Skeletal muscle proteome of Pachón cavefish (Astyanax mexicanus) (rows 1–210 of 841)

Astyanax mexicanus lives both as an eyed, river-dwelling surface form and as several blind cave populations, including the Pachón cavefish, which have adapted to dark, food-poor caves. This sample is whole skeletal muscle from Pachón cavefish taken before an acute treatment, measured by tandem-mass-tag proteomics.

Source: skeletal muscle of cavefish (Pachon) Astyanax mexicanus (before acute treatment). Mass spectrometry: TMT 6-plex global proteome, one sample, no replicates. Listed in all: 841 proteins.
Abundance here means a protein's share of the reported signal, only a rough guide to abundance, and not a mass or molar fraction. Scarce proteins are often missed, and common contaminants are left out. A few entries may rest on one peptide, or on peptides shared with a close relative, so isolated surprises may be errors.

1. XP_022538565.1 (uncharacterized protein LOC103036502) [210000 ppm]
2. XP_022536101.1 (nebulin) [53000 ppm]
3. XP_022536182.1 (titin-like) [34000 ppm]
4. XP_022536184.1 (titin) [29000 ppm]
5. XP_007248613.1 (actin, alpha skeletal muscle 2) [26000 ppm]
6. XP_007235411.1 (myosin regulatory light chain 2, skeletal muscle isoform) [23000 ppm]
7. XP_007248760.1 (fructose-bisphosphate aldolase A) [23000 ppm]
8. XP_022529565.1 (myosin-7-like) [22000 ppm]
9. XP_022525100.1 (sarcoplasmic/endoplasmic reticulum calcium ATPase 1) [18000 ppm]
10. XP_022531824.1 (glycogen phosphorylase, muscle form) [16000 ppm]
11. XP_022522107.1 (beta-enolase) [16000 ppm]
12. XP_007239612.1 (tropomyosin alpha-1 chain isoform X2) [15000 ppm]
13. XP_007249860.1 (glyceraldehyde-3-phosphate dehydrogenase) [14000 ppm]
14. XP_022533810.1 (alpha-actinin-2) [13000 ppm]
15. XP_007246023.1 (creatine kinase M-type) [13000 ppm]
16. XP_007261035.1 (creatine kinase M-type) [13000 ppm]
17. XP_022538259.1 (myosin heavy chain, fast skeletal muscle-like) [12000 ppm]
18. XP_007228160.2 (troponin T, fast skeletal muscle isoforms-like isoform X1) [11000 ppm]
19. XP_007250949.1 (triosephosphate isomerase) [9000 ppm]
20. XP_022525302.1 (myomesin-2) [8200 ppm]
21. XP_007230827.2 (nucleoside diphosphate kinase A2-like isoform X1) [8000 ppm]
22. XP_007234897.1 (myosin light chain 1, skeletal muscle isoform) [7400 ppm]
23. XP_022540928.1 (myomesin-2) [7400 ppm]
24. XP_007228170.2 (troponin I, fast skeletal muscle-like) [7000 ppm]
25. XP_022522051.1 (adenylate kinase isoenzyme 1 isoform X1) [6900 ppm]
26. XP_022522113.1 (ADP/ATP translocase 2) [6600 ppm]
27. XP_007256648.2 (ATP synthase subunit alpha, mitochondrial) [6600 ppm]
28. XP_022519286.1 (myosin-binding protein C, fast-type-like) [6500 ppm]
29. XP_015462212.2 (myosin-binding protein H-like) [6500 ppm]
30. XP_007254547.2 (isocitrate dehydrogenase) [6300 ppm]
31. XP_007246665.2 (pyruvate kinase PKM-like) [6300 ppm]
32. XP_007228167.1 (troponin I, fast skeletal muscle-like) [5400 ppm]
33. XP_022533356.1 (M-protein, striated muscle-like isoform X9) [5300 ppm]
34. XP_007259481.1 (malate dehydrogenase, mitochondrial) [5200 ppm]
35. XP_007238251.1 (hemoglobin subunit alpha-like) [5200 ppm]
36. XP_007228114.1 (L-lactate dehydrogenase A chain) [5000 ppm]
37. XP_022522241.1 (phosphoglycerate mutase 2) [4800 ppm]
38. XP_022533432.1 (myomesin-1-like) [4600 ppm]
39. XP_022526322.1 (AMP deaminase 1 isoform X1) [4600 ppm]
40. XP_007248270.1 (phosphoglucomutase-1) [4500 ppm]
41. XP_022541391.1 (ryanodine receptor 3) [4400 ppm]
42. XP_022523517.1 (myosin heavy chain, fast skeletal muscle-like) [4300 ppm]
43. XP_007243998.2 (creatine kinase S-type, mitochondrial) [4200 ppm]
44. XP_007229600.1 (myoglobin) [4200 ppm]
45. XP_007238250.1 (hemoglobin subunit beta-1-like) [4100 ppm]
46. XP_007240230.1 (ATP synthase subunit beta, mitochondrial) [4100 ppm]
47. XP_022531385.1 (immunoglobulin-like and fibronectin type III domain-containing protein 1 isoform X1) [4100 ppm]
48. XP_022529087.1 (myosin-7-like) [3500 ppm]
49. XP_007239014.1 (parvalbumin beta) [3500 ppm]
50. XP_007259489.2 (myosin regulatory light chain 2B, cardiac muscle isoform-like) [3500 ppm]
51. XP_007256293.1 (aspartate aminotransferase, mitochondrial) [3400 ppm]
52. XP_022538260.1 (myosin heavy chain, fast skeletal muscle-like) [3300 ppm]
53. XP_007260523.2 (trifunctional enzyme subunit beta, mitochondrial) [3300 ppm]
54. XP_007239479.2 (apolipoprotein A-I-2-like) [3100 ppm]
55. XP_007244525.2 (phosphoglycerate kinase 1) [3100 ppm]
56. XP_015460120.1 (malate dehydrogenase, cytoplasmic) [3000 ppm]
57. XP_007256403.2 (keratin, type II cytoskeletal 8) [3000 ppm]
58. XP_007243387.1 (keratin, type I cytoskeletal 19-like) [2900 ppm]
59. XP_007260522.2 (trifunctional enzyme subunit alpha, mitochondrial) [2800 ppm]
60. XP_022535621.1 (glucose-6-phosphate isomerase) [2800 ppm]
61. XP_007259995.2 (desmin-like isoform X2) [2700 ppm]
62. XP_022542753.1 (NAD(P) transhydrogenase, mitochondrial-like) [2600 ppm]
63. XP_007259997.2 (tubulin alpha chain) [2500 ppm]
64. XP_007238433.2 (apolipoprotein B-100-like) [2500 ppm]
65. XP_007251336.1 (aconitate hydratase, mitochondrial) [2400 ppm]
66. XP_007251571.2 (glycerol-3-phosphate dehydrogenase) [2200 ppm]
67. XP_015462611.2 (ATP-dependent 6-phosphofructokinase, muscle type-like) [2200 ppm]
68. XP_007231205.2 (uncharacterized protein LOC103042602) [2100 ppm]
69. XP_007238255.1 (hemoglobin subunit alpha) [2100 ppm]
70. XP_007239375.2 (myosin regulatory light chain 2, skeletal muscle isoform type 2) [2100 ppm]
71. XP_007256401.2 (intermediate filament protein ON3) [2100 ppm]
72. XP_007246803.1 (ATP-dependent 6-phosphofructokinase, muscle type-like) [2000 ppm]
73. XP_007232629.1 (citrate synthase, mitochondrial) [2000 ppm]
74. XP_007229650.2 (pyruvate dehydrogenase E1 component subunit beta, mitochondrial) [1900 ppm]
75. XP_022528372.1 (sarcoplasmic/endoplasmic reticulum calcium ATPase 1-like isoform X1) [1800 ppm]
76. XP_022536185.1 (titin-like) [1800 ppm]
77. XP_022522885.1 (hemoglobin cathodic subunit alpha-like) [1800 ppm]
78. XP_007248797.2 (myosin light polypeptide 6-like) [1800 ppm]
79. XP_022535061.1 (ATP synthase F(0) complex subunit B1, mitochondrial) [1800 ppm]
80. XP_022528307.1 (adenylosuccinate synthetase isozyme 1) [1700 ppm]
81. XP_022529652.1 (electron transfer flavoprotein subunit beta) [1700 ppm]
82. XP_022529134.1 (myosin-1B-like) [1700 ppm]
83. XP_007242066.2 (very long-chain specific acyl-CoA dehydrogenase, mitochondrial) [1700 ppm]
84. XP_007246351.1 (alpha-enolase isoform X2) [1600 ppm]
85. XP_022523912.1 (troponin T, fast skeletal muscle isoforms isoform X1) [1600 ppm]
86. XP_022529129.1 (myosin-1-like) [1500 ppm]
87. XP_022542173.1 (ryanodine receptor 1 isoform X4) [1500 ppm]
88. XP_007230704.1 (myosin regulatory light chain 2B, cardiac muscle isoform-like isoform X1) [1500 ppm]
89. XP_022522691.1 (obscurin-like) [1500 ppm]
90. XP_007246559.1 (tropomyosin alpha-1 chain isoform X1) [1500 ppm]
91. XP_007255943.2 (caveolae-associated protein 4) [1400 ppm]
92. XP_007254286.2 (keratin, type II cytoskeletal 8-like) [1400 ppm]
93. XP_007252242.1 (trifunctional enzyme subunit alpha, mitochondrial-like) [1400 ppm]
94. XP_007238183.1 (histone H4) [1300 ppm]
95. XP_007238249.1 (hemoglobin cathodic subunit beta-like) [1300 ppm]
96. XP_022524033.1 (serotransferrin-like) [1300 ppm]
97. XP_022542719.1 (long-chain specific acyl-CoA dehydrogenase, mitochondrial) [1300 ppm]
98. XP_007234886.2 (myosin light chain 3, skeletal muscle isoform) [1300 ppm]
99. XP_007238258.2 (hemoglobin subunit beta-1-like) [1300 ppm]
100. XP_007229531.1 (hydroxyacyl-coenzyme A dehydrogenase, mitochondrial) [1200 ppm]
101. XP_022527669.1 (annexin A6 isoform X1) [1200 ppm]
102. XP_015458669.2 (hemopexin-like) [1200 ppm]
103. XP_022524003.1 (annexin A1-like isoform X1) [1200 ppm]
104. XP_015463721.2 (LIM domain-binding protein 3-like) [1200 ppm]
105. XP_022523534.1 (histone-lysine N-methyltransferase SMYD1) [1200 ppm]
106. XP_007257748.1 (fructose-1,6-bisphosphatase isozyme 2 isoform X1) [1100 ppm]
107. XP_022526222.1 (2-oxoglutarate dehydrogenase, mitochondrial isoform X1) [1100 ppm]
108. XP_022525990.1 (F-actin-capping protein subunit alpha-2-like) [1100 ppm]
109. XP_007258783.1 (myozenin-1) [1100 ppm]
110. XP_007230736.1 (L-lactate dehydrogenase B chain) [1100 ppm]
111. XP_007246576.2 (electron transfer flavoprotein subunit alpha, mitochondrial) [1100 ppm]
112. XP_022526269.1 (3-ketoacyl-CoA thiolase, mitochondrial) [1100 ppm]
113. XP_007227800.1 (ATP synthase subunit O, mitochondrial) [1100 ppm]
114. XP_007247510.1 (tubulin beta-4B chain-like) [1100 ppm]
115. XP_007228232.1 (phosphate carrier protein, mitochondrial isoform X1) [1100 ppm]
116. XP_007256761.1 (F-actin-capping protein subunit beta isoform X2) [1000 ppm]
117. XP_022524403.1 (vitellogenin-like) [1000 ppm]
118. XP_022520154.1 (histone H1-like) [1000 ppm]
119. XP_015456336.1 (SH3 domain-binding glutamic acid-rich-like protein isoform X31) [1000 ppm]
120. XP_022531995.1 (PDZ and LIM domain protein 7 isoform X1) [1000 ppm]
121. XP_007243488.1 (histone H2B 3) [1000 ppm]
122. XP_022528883.1 (myosin-7) [990 ppm]
123. XP_007253177.1 (ATP synthase subunit d, mitochondrial-like) [990 ppm]
124. XP_007232858.1 (ADP/ATP translocase 1) [980 ppm]
125. XP_007234744.1 (cytochrome c oxidase subunit NDUFA4-like) [970 ppm]
126. XP_007246606.1 (dihydrolipoyl dehydrogenase, mitochondrial) [970 ppm]
127. XP_007233972.2 (spectrin alpha chain, non-erythrocytic 1 isoform X1) [970 ppm]
128. XP_015460379.1 (elongation factor 1-alpha-like) [950 ppm]
129. XP_007244058.1 (cytochrome c oxidase subunit 4 isoform 1, mitochondrial) [950 ppm]
130. XP_007255353.1 (tropomyosin beta chain isoform X1) [940 ppm]
131. XP_022535157.1 (actin, alpha cardiac muscle 1) [940 ppm]
132. XP_007244797.2 (acetyl-CoA acetyltransferase, mitochondrial) [910 ppm]
133. XP_022540087.1 (neuroblast differentiation-associated protein AHNAK) [910 ppm]
134. XP_022527109.1 (ATP synthase subunit gamma, mitochondrial isoform X2) [910 ppm]
135. XP_007248896.1 (cytochrome c) [900 ppm]
136. XP_022529711.1 (cytochrome c oxidase subunit 6B1-like) [890 ppm]
137. XP_007236122.1 (protein-cysteine N-palmitoyltransferase HHAT-like protein isoform X1) [880 ppm]
138. XP_007248924.1 (succinate--CoA ligase) [880 ppm]
139. XP_007259791.2 (LIM domain-binding protein 3-like) [860 ppm]
140. XP_007256341.2 (glycogen [starch] synthase, muscle) [860 ppm]
141. XP_007231717.2 (myelin basic protein isoform X1) [860 ppm]
142. XP_007251351.2 (cytochrome b-c1 complex subunit 2, mitochondrial isoform X2) [850 ppm]
143. XP_007256332.2 (caveolae-associated protein 1) [840 ppm]
144. XP_022529665.1 (myosin-binding protein C, fast-type isoform X1) [830 ppm]
145. XP_007246554.2 (annexin A2) [830 ppm]
146. XP_007245171.1 (medium-chain specific acyl-CoA dehydrogenase, mitochondrial) [830 ppm]
147. XP_007259063.2 (lumican) [820 ppm]
148. XP_022534265.1 (glycogen phosphorylase, muscle form-like isoform X1) [820 ppm]
149. XP_007244580.2 (peroxiredoxin-5, mitochondrial) [810 ppm]
150. XP_022539656.1 (filamin-C isoform X1) [790 ppm]
151. XP_022530269.1 (UTP--glucose-1-phosphate uridylyltransferase-like) [760 ppm]
152. XP_007236250.1 (ankyrin-1 isoform X3) [760 ppm]
153. XP_007232746.2 (cytochrome b-c1 complex subunit Rieske, mitochondrial) [750 ppm]
154. XP_007258186.2 (heat shock cognate 71 kDa protein) [750 ppm]
155. XP_007244198.2 (calcium-binding mitochondrial carrier protein Aralar1-like) [720 ppm]
156. XP_022523515.1 (myosin heavy chain, fast skeletal muscle-like) [710 ppm]
157. XP_022540603.1 (voltage-dependent anion-selective channel protein 2) [710 ppm]
158. XP_007240534.1 (cofilin-2) [680 ppm]
159. XP_007229921.2 (electron transfer flavoprotein-ubiquinone oxidoreductase, mitochondrial) [670 ppm]
160. XP_007247889.1 (ATP synthase subunit f, mitochondrial) [670 ppm]
161. XP_007252904.1 (troponin I, slow skeletal muscle-like) [660 ppm]
162. XP_022542880.1 (calsequestrin-1-like, partial) [660 ppm]
163. XP_007253008.2 (alpha-1-antitrypsin homolog) [660 ppm]
164. XP_007260663.2 (malate dehydrogenase, cytoplasmic isoform X1) [660 ppm]
165. XP_007245728.1 (fatty acid-binding protein, heart) [660 ppm]
166. XP_007240051.1 (vimentin-like) [650 ppm]
167. XP_007239223.1 (cytochrome c oxidase subunit 6C-1) [650 ppm]
168. XP_022524152.1 (glutathione S-transferase theta-1-like) [650 ppm]
169. XP_007249833.2 (tropomodulin-4) [650 ppm]
170. XP_007238257.1 (hemoglobin subunit beta-like) [640 ppm]
171. XP_007230910.1 (NADH-ubiquinone oxidoreductase 75 kDa subunit, mitochondrial-like) [620 ppm]
172. XP_022541281.1 (aldehyde dehydrogenase, mitochondrial) [620 ppm]
173. XP_007233197.2 (trimeric intracellular cation channel type A) [610 ppm]
174. XP_022518467.1 (uncharacterized protein LOC111188870) [600 ppm]
175. XP_007228964.2 (endonuclease G, mitochondrial) [600 ppm]
176. XP_022528854.1 (cytochrome b-c1 complex subunit 2, mitochondrial-like) [600 ppm]
177. XP_007234959.1 (ATP synthase subunit d, mitochondrial-like) [600 ppm]
178. XP_007239906.1 (ATPase inhibitor, mitochondrial) [590 ppm]
179. XP_015460818.2 (superoxide dismutase) [580 ppm]
180. XP_022526265.1 (voltage-dependent anion-selective channel protein 3 isoform X2) [580 ppm]
181. XP_007251798.1 (ES1 protein homolog, mitochondrial-like) [580 ppm]
182. XP_022530504.1 (radixin) [580 ppm]
183. XP_022526971.1 (troponin T, cardiac muscle isoforms-like isoform X1) [560 ppm]
184. XP_022536070.1 (calcium-binding mitochondrial carrier protein Aralar1 isoform X1) [560 ppm]
185. XP_022520576.1 (PDZ and LIM domain protein 5-like) [560 ppm]
186. XP_007230178.2 (reticulon-4 isoform X1) [540 ppm]
187. XP_015460586.1 (elongation factor 1-gamma) [530 ppm]
188. XP_007236533.2 (cytochrome b-c1 complex subunit 8) [530 ppm]
189. XP_015463716.2 (thioredoxin-dependent peroxide reductase, mitochondrial) [530 ppm]
190. XP_022535677.1 (neuroblast differentiation-associated protein AHNAK) [520 ppm]
191. XP_022524305.1 (protein-glutamine gamma-glutamyltransferase 2-like) [520 ppm]
192. XP_015462861.1 (methylglutaconyl-CoA hydratase, mitochondrial) [500 ppm]
193. XP_007251243.1 (parvalbumin-2) [500 ppm]
194. XP_007228414.1 (NADH dehydrogenase [ubiquinone] 1 alpha subcomplex subunit 9, mitochondrial) [490 ppm]
195. XP_007257872.2 (prenylcysteine oxidase-like) [490 ppm]
196. XP_022522809.1 (CD81 antigen) [480 ppm]
197. XP_007243307.1 (myosin-6) [480 ppm]
198. XP_007252464.2 (rab GDP dissociation inhibitor beta-like) [480 ppm]
199. XP_022531457.1 (myosin heavy chain, fast skeletal muscle) [480 ppm]
200. XP_022535643.1 (cytochrome c oxidase subunit 5A, mitochondrial-like isoform X1) [470 ppm]
201. XP_007241585.2 (myosin light chain 1, cardiac muscle-like) [470 ppm]
202. XP_007237692.1 (caveolae-associated protein 4a) [470 ppm]
203. XP_007249748.1 (T-complex protein 1 subunit gamma) [460 ppm]
204. XP_007230092.2 (NADH dehydrogenase [ubiquinone] 1 alpha subcomplex subunit 10, mitochondrial) [460 ppm]
205. XP_007246043.1 (cytochrome c oxidase subunit 7A2, mitochondrial-like) [460 ppm]
206. XP_007258674.1 (cytochrome c oxidase subunit 4 isoform 1, mitochondrial-like) [460 ppm]
207. XP_015463379.1 (dihydrolipoyllysine-residue succinyltransferase component of 2-oxoglutarate dehydrogenase complex, mitochondrial) [450 ppm]
208. XP_022539222.1 (NADH dehydrogenase [ubiquinone] iron-sulfur protein 8, mitochondrial-like) [450 ppm]
209. XP_015462161.2 (histidine triad nucleotide-binding protein 1) [440 ppm]
210. XP_022521275.1 (succinate dehydrogenase cytochrome b560 subunit, mitochondrial isoform X1) [440 ppm]

The top of the list is a typical striated-muscle profile: nebulin, titin, skeletal actin, myosin light chains, troponins, myomesins and glycolytic enzymes such as aldolase A, beta-enolase and GAPDH. The most abundant row is an uncharacterized predicted protein of unknown identity. Hemoglobin subunits and hemopexin come from blood in the tissue rather than from muscle fibres.